Title: Sphingomyelins in human A549 cells after NRF2 knockdown with wild-type NRF2 rescue

Doxycycline silences endogenous NRF2 in these A549 lung cancer cells, which also carry a wild-type NRF2 rescue construct. Cells treated with 2.5 ng/ml doxycycline for 48 hours were compared with untreated cells. Sphingomyelin species were measured by targeted flow-injection tandem mass spectrometry.

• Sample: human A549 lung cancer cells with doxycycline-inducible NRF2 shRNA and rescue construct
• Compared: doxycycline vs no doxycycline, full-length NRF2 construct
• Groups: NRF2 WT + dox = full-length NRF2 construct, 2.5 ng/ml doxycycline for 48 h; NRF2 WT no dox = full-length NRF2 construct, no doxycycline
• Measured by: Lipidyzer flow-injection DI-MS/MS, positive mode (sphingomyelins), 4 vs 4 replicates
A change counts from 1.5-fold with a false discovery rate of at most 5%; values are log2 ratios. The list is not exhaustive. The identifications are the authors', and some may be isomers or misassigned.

Of 12 compounds compared, 1 was higher and none lower in “NRF2 WT + dox” than in “NRF2 WT no dox”.

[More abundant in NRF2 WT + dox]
• SM 18:1;O2/18:1  +0.6

One minor species, sphingomyelin with an 18:1 acyl chain, rises.